# XTH6 Probable xyloglucan endotransglucosylase/hydrolase protein 6 in Arabidopsis thaliana

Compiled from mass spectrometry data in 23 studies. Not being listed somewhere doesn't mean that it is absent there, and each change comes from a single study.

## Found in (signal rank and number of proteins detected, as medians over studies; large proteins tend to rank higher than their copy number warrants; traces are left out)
* leaf epidermis: no. 670 of 3700 (1 study)
* leaf epidermis (Arabidopsis thaliana with Fusarium graminearum): no. 750 of 3600 (1 study)
* rosette: no. 1300 of 4000 (2 studies, 1200 to 1500)
* leaf: no. 1100 of 2800 (5 studies, 280 to 2200)
* whole plant: no. 1900 of 4900 (3 studies, 1300 to 4200)
* seedling: no. 2400 of 6100 (4 studies, 1300 to 2700)

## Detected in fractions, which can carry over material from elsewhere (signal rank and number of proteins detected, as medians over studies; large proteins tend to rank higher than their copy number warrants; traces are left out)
* leaf apoplast, apoplastic fluid: no. 61 of 1400 (2 studies, 17 to 100)
* leaf apoplast, apoplastic fluid (Arabidopsis thaliana with Albugo laibachii): no. 180 of 2000 (1 study)
* leaf apoplast, apoplastic fluid (Arabidopsis thaliana with Albugo candida): no. 200 of 2000 (1 study)
* leaf, cell wall: no. 260 of 2300 (1 study)
* leaf, apoplastic fluid: no. 270 of 1300 (1 study)

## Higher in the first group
* leaves of 5-week-old Arabidopsis thaliana Col-0 plants | 8 h high light vs normal light | quantified only in WT 8 h HL (n=4)
* whole seedlings of Arabidopsis thaliana Col-0 grown 3 days in the dark | 24 h white light vs 0 h (etiolated) | 4.9-fold (n=3)
* whole seedlings of Arabidopsis thaliana Col-0 grown 3 days in the dark | 48 h white light vs 0 h (etiolated) | 8.8-fold (n=3)
* whole seedlings of Arabidopsis thaliana Col-0 grown 3 days in the dark | 72 h white light vs 0 h (etiolated) | 22-fold (n=3)
* whole seedlings of Arabidopsis thaliana Col-0 grown 3 days in the dark | 96 h white light vs 0 h (etiolated) | 21-fold (n=3)

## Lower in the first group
* leaves of mature rosette of Arabidopsis thaliana | ciaf1-1 mutant vs wild type Col-0 | 1.6-fold (n=2)
* rosette leaves of hydroponically grown Arabidopsis thaliana Col-0 plants | iron deficiency vs control | 2.5-fold (n=4)
* rosette leaves of hydroponically grown Arabidopsis thaliana Col-0 plants | simultaneous copper and iron deficiency vs control | 1.6-fold (n=4)
* leaves of 28-day-old Arabidopsis thaliana plants | pNHP1 line vs wild type | 2.6-fold (n=3)
* leaves of 28-day-old Arabidopsis thaliana plants | pNHP2 line vs wild type | 2.8-fold (n=3)
* apoplastic cell wall-associated proteins extracted with CaCl2 from rosettes of Arabidopsis thaliana accession Col-0 | cold acclimation vs non-acclimated | 3.4-fold (n=4)
* apoplastic cell wall-associated proteins extracted with CaCl2 from rosettes of Arabidopsis thaliana accession N14 | cold acclimation vs non-acclimated | 2.5-fold (n=4)